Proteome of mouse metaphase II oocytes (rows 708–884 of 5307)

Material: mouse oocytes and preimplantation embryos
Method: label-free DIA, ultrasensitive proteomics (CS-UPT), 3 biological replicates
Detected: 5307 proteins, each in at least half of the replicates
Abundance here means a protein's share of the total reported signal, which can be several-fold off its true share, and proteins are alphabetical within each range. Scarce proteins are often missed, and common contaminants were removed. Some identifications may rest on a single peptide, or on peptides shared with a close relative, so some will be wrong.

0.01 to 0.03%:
{"Gene": "Aars1", "Accession": "Q8BGQ7", "Name": "Alanine--tRNA ligase, cytoplasmic"}
{"Gene": "Abcf1", "Accession": "Q6P542", "Name": "ATP-binding cassette sub-family F member 1"}
{"Gene": "Abhd16a", "Accession": "Q9Z1Q2", "Name": "Phosphatidylserine lipase ABHD16A"}
{"Gene": "Acadsb", "Accession": "Q9DBL1", "Name": "Short/branched chain specific acyl-CoA dehydrogenase, mitochondrial"}
{"Gene": "Acot7", "Accession": "Q91V12", "Name": "Cytosolic acyl coenzyme A thioester hydrolase"}
{"Gene": "Actr1a", "Accession": "P61164", "Name": "Alpha-centractin"}
{"Gene": "Actr3", "Accession": "Q99JY9", "Name": "Actin-related protein 3"}
{"Gene": "Ada", "Accession": "P03958", "Name": "Adenosine deaminase"}
{"Gene": "Aldh16a1", "Accession": "Q571I9", "Name": "Aldehyde dehydrogenase family 16 member A1"}
{"Gene": "Ap1m2", "Accession": "Q9WVP1", "Name": "AP-1 complex subunit mu-2"}
{"Gene": "Ap2b1", "Accession": "Q9DBG3", "Name": "AP-2 complex subunit beta"}
{"Gene": "Arf3/Arf1", "Accession": "P61205", "Name": "ADP-ribosylation factor 3"}
{"Gene": "Arhgap12", "Accession": "Q8C0D4", "Name": "Rho GTPase-activating protein 12"}
{"Gene": "Arih1", "Accession": "Q9Z1K5", "Name": "E3 ubiquitin-protein ligase ARIH1"}
{"Gene": "Arl8b", "Accession": "Q9CQW2", "Name": "ADP-ribosylation factor-like protein 8B"}
{"Gene": "Armc10", "Accession": "Q9D0L7", "Name": "Armadillo repeat-containing protein 10"}
{"Gene": "Aspscr1", "Accession": "Q8VBT9", "Name": "Tether containing UBX domain for GLUT4"}
{"Gene": "Atl1", "Accession": "Q8BH66", "Name": "Atlastin-1"}
{"Gene": "Atp5pb", "Accession": "Q9CQQ7", "Name": "ATP synthase peripheral stalk subunit b, mitochondrial"}
{"Gene": "Atp5pd", "Accession": "Q9DCX2", "Name": "ATP synthase peripheral stalk subunit d, mitochondrial"}
{"Gene": "Atp6v1h", "Accession": "Q8BVE3", "Name": "V-type proton ATPase subunit H"}
{"Gene": "Bag6", "Accession": "Q9Z1R2", "Name": "Large proline-rich protein BAG6"}
{"Gene": "Baiap2l1", "Accession": "Q9DBJ3", "Name": "BAR/IMD domain-containing adapter protein 2-like 1"}
{"Gene": "Bmp15", "Accession": "Q9Z0L4", "Name": "Bone morphogenetic protein 15"}
{"Gene": "Btg4", "Accession": "O70552", "Name": "Protein BTG4"}
{"Gene": "Camsap3", "Accession": "Q80VC9", "Name": "Calmodulin-regulated spectrin-associated protein 3"}
{"Gene": "Capn1", "Accession": "O35350", "Name": "Calpain-1 catalytic subunit"}
{"Gene": "Cdc42", "Accession": "P60766", "Name": "Cell division control protein 42 homolog"}
{"Gene": "Cers6", "Accession": "Q8C172", "Name": "Ceramide synthase 6"}
{"Gene": "Chmp2a", "Accession": "Q9DB34", "Name": "Charged multivesicular body protein 2a"}
{"Gene": "Chmp4b", "Accession": "Q9D8B3", "Name": "Charged multivesicular body protein 4b"}
{"Gene": "Cip2a", "Accession": "Q8BWY9", "Name": "Protein CIP2A"}
{"Gene": "Cnot1", "Accession": "Q6ZQ08", "Name": "CCR4-NOT transcription complex subunit 1"}
{"Gene": "Cnot6l", "Accession": "Q8VEG6", "Name": "CCR4-NOT transcription complex subunit 6-like"}
{"Gene": "Copg2", "Accession": "Q9QXK3", "Name": "Coatomer subunit gamma-2"}
{"Gene": "Cops5", "Accession": "O35864", "Name": "COP9 signalosome complex subunit 5"}
{"Gene": "Cops6", "Accession": "O88545", "Name": "COP9 signalosome complex subunit 6"}
{"Gene": "Cox6a1", "Accession": "P43024", "Name": "Cytochrome c oxidase subunit 6A1, mitochondrial"}
{"Gene": "Csad", "Accession": "Q9DBE0", "Name": "Cysteine sulfinic acid decarboxylase"}
{"Gene": "Ctnnb1", "Accession": "Q02248", "Name": "Catenin beta-1"}
{"Gene": "Cttn", "Accession": "Q60598", "Name": "Src substrate cortactin"}
{"Gene": "Cwc25", "Accession": "Q9DBF7", "Name": "Pre-mRNA-splicing factor CWC25 homolog"}
{"Gene": "Cyb5a", "Accession": "P56395", "Name": "Cytochrome b5"}
{"Gene": "Dcun1d1", "Accession": "Q9QZ73", "Name": "DCN1-like protein 1"}
{"Gene": "Ddx39b", "Accession": "Q9Z1N5", "Name": "Spliceosome RNA helicase Ddx39b"}
{"Gene": "Ddx5", "Accession": "Q61656", "Name": "Probable ATP-dependent RNA helicase DDX5"}
{"Gene": "Degs1", "Accession": "O09005", "Name": "Sphingolipid delta(4)-desaturase DES1"}
{"Gene": "Dhfr", "Accession": "P00375", "Name": "Dihydrofolate reductase"}
{"Gene": "Dhodh", "Accession": "O35435", "Name": "Dihydroorotate dehydrogenase (quinone), mitochondrial"}
{"Gene": "Dlgap4", "Accession": "B1AZP2", "Name": "Disks large-associated protein 4"}
{"Gene": "Dnaja2", "Accession": "Q9QYJ0", "Name": "DnaJ homolog subfamily A member 2"}
{"Gene": "Dynll2", "Accession": "Q9D0M5", "Name": "Dynein light chain 2, cytoplasmic"}
{"Gene": "Eef2k", "Accession": "O08796", "Name": "Eukaryotic elongation factor 2 kinase"}
{"Gene": "Efl1", "Accession": "Q8C0D5", "Name": "Elongation factor-like GTPase 1"}
{"Gene": "Ehd4", "Accession": "Q9EQP2", "Name": "EH domain-containing protein 4"}
{"Gene": "Eif2a", "Accession": "Q8BJW6", "Name": "Eukaryotic translation initiation factor 2A"}
{"Gene": "Eif2b4", "Accession": "Q61749", "Name": "Translation initiation factor eIF2B subunit delta"}
{"Gene": "Eif3c", "Accession": "Q8R1B4", "Name": "Eukaryotic translation initiation factor 3 subunit C"}
{"Gene": "Eif4a3", "Accession": "Q91VC3", "Name": "Eukaryotic initiation factor 4A-III"}
{"Gene": "Eif4e", "Accession": "P63073", "Name": "Eukaryotic translation initiation factor 4E"}
{"Gene": "Eif4g2", "Accession": "Q62448", "Name": "Eukaryotic translation initiation factor 4 gamma 2"}
{"Gene": "Eif4h", "Accession": "Q9WUK2", "Name": "Eukaryotic translation initiation factor 4H"}
{"Gene": "Etf1", "Accession": "Q8BWY3", "Name": "Eukaryotic peptide chain release factor subunit 1"}
{"Gene": "Exoc1", "Accession": "Q8R3S6", "Name": "Exocyst complex component 1"}
{"Gene": "Fam3c", "Accession": "Q91VU0", "Name": "Protein FAM3C"}
{"Gene": "Farsb", "Accession": "Q9WUA2", "Name": "Phenylalanine--tRNA ligase beta subunit"}
{"Gene": "Fsd1", "Accession": "Q7TPM6", "Name": "Fibronectin type III and SPRY domain-containing protein 1"}
{"Gene": "Fxr2", "Accession": "Q9WVR4", "Name": "RNA-binding protein FXR2"}
{"Gene": "Gfm1", "Accession": "Q8K0D5", "Name": "Elongation factor G, mitochondrial"}
{"Gene": "Gfus", "Accession": "P23591", "Name": "GDP-L-fucose synthase"}
{"Gene": "Glod4", "Accession": "Q9CPV4", "Name": "Glyoxalase domain-containing protein 4"}
{"Gene": "Glrx3", "Accession": "Q9CQM9", "Name": "Glutaredoxin-3"}
{"Gene": "Gmps", "Accession": "Q3THK7", "Name": "GMP synthase [glutamine-hydrolyzing]"}
{"Gene": "Gnpda2", "Accession": "Q9CRC9", "Name": "Glucosamine-6-phosphate deaminase 2"}
{"Gene": "Hmgb1", "Accession": "P63158", "Name": "High mobility group protein B1"}
{"Gene": "Hmgb2", "Accession": "P30681", "Name": "High mobility group protein B2"}
{"Gene": "Hnrnpa3", "Accession": "Q8BG05", "Name": "Heterogeneous nuclear ribonucleoprotein A3"}
{"Gene": "Hsd17b10", "Accession": "O08756", "Name": "3-hydroxyacyl-CoA dehydrogenase type-2"}
{"Gene": "Iah1", "Accession": "Q9DB29", "Name": "Isoamyl acetate-hydrolyzing esterase 1 homolog"}
{"Gene": "Ipo8", "Accession": "Q7TMY7", "Name": "Importin-8"}
{"Gene": "Iqgap2", "Accession": "Q3UQ44", "Name": "Ras GTPase-activating-like protein IQGAP2"}
{"Gene": "Khdc1b", "Accession": "P0C7A0", "Name": "KH homology domain-containing protein 1B"}
{"Gene": "Kpna7", "Accession": "C0LLJ0", "Name": "Importin subunit alpha-8"}
{"Gene": "Lactb", "Accession": "Q9EP89", "Name": "Serine beta-lactamase-like protein LACTB, mitochondrial"}
{"Gene": "Lsm6", "Accession": "P62313", "Name": "U6 snRNA-associated Sm-like protein LSm6"}
{"Gene": "Mapre1", "Accession": "Q61166", "Name": "Microtubule-associated protein RP/EB family member 1"}
{"Gene": "Mapre2", "Accession": "Q8R001", "Name": "Microtubule-associated protein RP/EB family member 2"}
{"Gene": "Mcm2", "Accession": "P97310", "Name": "DNA replication licensing factor MCM2"}
{"Gene": "Mcm4", "Accession": "P49717", "Name": "DNA replication licensing factor MCM4"}
{"Gene": "Mcm6", "Accession": "P97311", "Name": "DNA replication licensing factor MCM6"}
{"Gene": "Mcm7", "Accession": "Q61881", "Name": "DNA replication licensing factor MCM7"}
{"Gene": "Micos13", "Accession": "Q8R404", "Name": "MICOS complex subunit MIC13"}
{"Gene": "Micu1", "Accession": "Q8VCX5", "Name": "Calcium uptake protein 1, mitochondrial"}
{"Gene": "Mif", "Accession": "P34884", "Name": "Macrophage migration inhibitory factor"}
{"Gene": "Mphosph6", "Accession": "Q9D1Q1", "Name": "M-phase phosphoprotein 6"}
{"Gene": "Mtch1", "Accession": "Q791T5", "Name": "Mitochondrial carrier homolog 1"}
{"Gene": "Nbr1", "Accession": "P97432", "Name": "Next to BRCA1 gene 1 protein"}
{"Gene": "Ngly1", "Accession": "Q9JI78", "Name": "Peptide-N(4)-(N-acetyl-beta-glucosaminyl)asparagine amidase"}
{"Gene": "Nlrp9a", "Accession": "Q66X03", "Name": "NACHT, LRR and PYD domains-containing protein 9A"}
{"Gene": "Opa1", "Accession": "P58281", "Name": "Dynamin-like GTPase OPA1, mitochondrial"}
{"Gene": "Paics", "Accession": "Q9DCL9", "Name": "Bifunctional phosphoribosylaminoimidazole carboxylase/phosphoribosylaminoimidazole succinocarboxamide synthetase"}
{"Gene": "Pcnp", "Accession": "Q6P8I4", "Name": "PEST proteolytic signal-containing nuclear protein"}
{"Gene": "Pdhx", "Accession": "Q8BKZ9", "Name": "Pyruvate dehydrogenase protein X component, mitochondrial"}
{"Gene": "Pfn1", "Accession": "P62962", "Name": "Profilin-1"}
{"Gene": "Pfn2", "Accession": "Q9JJV2", "Name": "Profilin-2"}
{"Gene": "Pgam1", "Accession": "Q9DBJ1", "Name": "Phosphoglycerate mutase 1"}
{"Gene": "Pgd", "Accession": "Q9DCD0", "Name": "6-phosphogluconate dehydrogenase, decarboxylating"}
{"Gene": "Pgm1", "Accession": "Q9D0F9", "Name": "Phosphoglucomutase-1"}
{"Gene": "Pgp", "Accession": "Q8CHP8", "Name": "Glycerol-3-phosphate phosphatase"}
{"Gene": "Pgrmc2", "Accession": "Q80UU9", "Name": "Membrane-associated progesterone receptor component 2"}
{"Gene": "Pisd", "Accession": "Q8BSF4", "Name": "Phosphatidylserine decarboxylase proenzyme, mitochondrial"}
{"Gene": "Pithd1", "Accession": "Q8BWR2", "Name": "PITH domain-containing protein 1"}
{"Gene": "Pld1", "Accession": "Q9Z280", "Name": "Phospholipase D1"}
{"Gene": "Plin3", "Accession": "Q9DBG5", "Name": "Perilipin-3"}
{"Gene": "Pls3", "Accession": "Q99K51", "Name": "Plastin-3"}
{"Gene": "Por", "Accession": "P37040", "Name": "NADPH--cytochrome P450 reductase"}
{"Gene": "Prune1", "Accession": "Q8BIW1", "Name": "Exopolyphosphatase PRUNE1"}
{"Gene": "Psma5", "Accession": "Q9Z2U1", "Name": "Proteasome subunit alpha type-5"}
{"Gene": "Psmb5", "Accession": "O55234", "Name": "Proteasome subunit beta type-5"}
{"Gene": "Psmc4", "Accession": "P54775", "Name": "26S proteasome regulatory subunit 6B"}
{"Gene": "Psmc6", "Accession": "P62334", "Name": "26S proteasome regulatory subunit 10B"}
{"Gene": "Psmd10", "Accession": "Q9Z2X2", "Name": "26S proteasome non-ATPase regulatory subunit 10"}
{"Gene": "Psmd2", "Accession": "Q8VDM4", "Name": "26S proteasome non-ATPase regulatory subunit 2"}
{"Gene": "Psmd3", "Accession": "P14685", "Name": "26S proteasome non-ATPase regulatory subunit 3"}
{"Gene": "Rab3d", "Accession": "P35276", "Name": "Ras-related protein Rab-3D"}
{"Gene": "Rab5b", "Accession": "P61021", "Name": "Ras-related protein Rab-5B"}
{"Gene": "Rbmxl1", "Accession": "Q91VM5", "Name": "RNA binding motif protein, X-linked-like-1"}
{"Gene": "Relch", "Accession": "Q148V7", "Name": "RAB11-binding protein RELCH"}
{"Gene": "Rhot2", "Accession": "Q8JZN7", "Name": "Mitochondrial Rho GTPase 2"}
{"Gene": "Rpa1", "Accession": "Q8VEE4", "Name": "Replication protein A 70 kDa DNA-binding subunit"}
{"Gene": "Rpl10l", "Accession": "P86048", "Name": "Large ribosomal subunit protein uL16-like"}
{"Gene": "Rpl13a", "Accession": "P19253", "Name": "Large ribosomal subunit protein uL13"}
{"Gene": "Rpl21", "Accession": "O09167", "Name": "Large ribosomal subunit protein eL21"}
{"Gene": "Rpl34", "Accession": "Q9D1R9", "Name": "Large ribosomal subunit protein eL34"}
{"Gene": "Rps13", "Accession": "P62301", "Name": "Small ribosomal subunit protein uS15"}
{"Gene": "Rps2", "Accession": "P25444", "Name": "Small ribosomal subunit protein uS5"}
{"Gene": "Rps20", "Accession": "P60867", "Name": "Small ribosomal subunit protein uS10"}
{"Gene": "Sacm1l", "Accession": "Q9EP69", "Name": "Phosphatidylinositol-3-phosphatase SAC1"}
{"Gene": "Sfpq", "Accession": "Q8VIJ6", "Name": "Splicing factor, proline- and glutamine-rich"}
{"Gene": "Sirt5", "Accession": "Q8K2C6", "Name": "NAD-dependent protein deacylase sirtuin-5, mitochondrial"}
{"Gene": "Slc25a4", "Accession": "P48962", "Name": "ADP/ATP translocase 1"}
{"Gene": "Slc45a3", "Accession": "Q8K0H7", "Name": "Solute carrier family 45 member 3"}
{"Gene": "Sod2", "Accession": "P09671", "Name": "Superoxide dismutase [Mn], mitochondrial"}
{"Gene": "Spry4", "Accession": "Q9WTP2", "Name": "Protein sprouty homolog 4"}
{"Gene": "Srrm2", "Accession": "Q8BTI8", "Name": "Serine/arginine repetitive matrix protein 2"}
{"Gene": "Srsf7", "Accession": "Q8BL97", "Name": "Serine/arginine-rich splicing factor 7"}
{"Gene": "Ssb", "Accession": "P32067", "Name": "Lupus La protein homolog"}
{"Gene": "Stat3", "Accession": "P42227", "Name": "Signal transducer and activator of transcription 3"}
{"Gene": "Sub1", "Accession": "P11031", "Name": "Activated RNA polymerase II transcriptional coactivator p15"}
{"Gene": "Sucla2", "Accession": "Q9Z2I9", "Name": "Succinate--CoA ligase [ADP-forming] subunit beta, mitochondrial"}
{"Gene": "Supt6h", "Accession": "Q62383", "Name": "Transcription elongation factor SPT6"}
{"Gene": "Sypl1", "Accession": "O09117", "Name": "Synaptophysin-like protein 1"}
{"Gene": "Tcea3", "Accession": "P23881", "Name": "Transcription elongation factor A protein 3"}
{"Gene": "Timm44", "Accession": "O35857", "Name": "Mitochondrial import inner membrane translocase subunit TIM44"}
{"Gene": "Tktl2", "Accession": "Q9D4D4", "Name": "Transketolase-like protein 2"}
{"Gene": "Tln1", "Accession": "P26039", "Name": "Talin-1"}
{"Gene": "Tnpo1", "Accession": "Q8BFY9", "Name": "Transportin-1"}
{"Gene": "Tpp2", "Accession": "Q64514", "Name": "Tripeptidyl-peptidase 2"}
{"Gene": "Trap1", "Accession": "Q9CQN1", "Name": "Heat shock protein 75 kDa, mitochondrial"}
{"Gene": "Tubb1", "Accession": "A2AQ07", "Name": "Tubulin beta-1 chain"}
{"Gene": "Tusc3", "Accession": "Q8BTV1", "Name": "Dolichyl-diphosphooligosaccharide--protein glycosyltransferase subunit TUSC3"}
{"Gene": "Txndc17", "Accession": "Q9CQM5", "Name": "Thioredoxin domain-containing protein 17"}
{"Gene": "Uba6", "Accession": "Q8C7R4", "Name": "Ubiquitin-like modifier-activating enzyme 6"}
{"Gene": "Ube2h", "Accession": "P62257", "Name": "Ubiquitin-conjugating enzyme E2 H"}
{"Gene": "Ube2z", "Accession": "Q3UE37", "Name": "Ubiquitin-conjugating enzyme E2 Z"}
{"Gene": "Ubfd1", "Accession": "Q78JW9", "Name": "Ubiquitin domain-containing protein UBFD1"}
{"Gene": "Ubqln1", "Accession": "Q8R317", "Name": "Ubiquilin-1"}
{"Gene": "Ubxn1", "Accession": "Q922Y1", "Name": "UBX domain-containing protein 1"}
{"Gene": "Uggt1", "Accession": "Q6P5E4", "Name": "UDP-glucose:glycoprotein glucosyltransferase 1"}
{"Gene": "Upp1", "Accession": "P52624", "Name": "Uridine phosphorylase 1"}
{"Gene": "Vapb", "Accession": "Q9QY76", "Name": "Vesicle-associated membrane protein-associated protein B"}
{"Gene": "Vil1", "Accession": "Q62468", "Name": "Villin-1"}
{"Gene": "Wdr5", "Accession": "P61965", "Name": "WD repeat-containing protein 5"}
{"Gene": "Wnk1", "Accession": "P83741", "Name": "Serine/threonine-protein kinase WNK1"}
{"Gene": "Ybx1", "Accession": "P62960", "Name": "Y-box-binding protein 1"}
{"Gene": "Ythdf3", "Accession": "Q8BYK6", "Name": "YTH domain-containing family protein 3"}
{"Gene": "Zwilch", "Accession": "Q8R060", "Name": "Protein zwilch homolog"}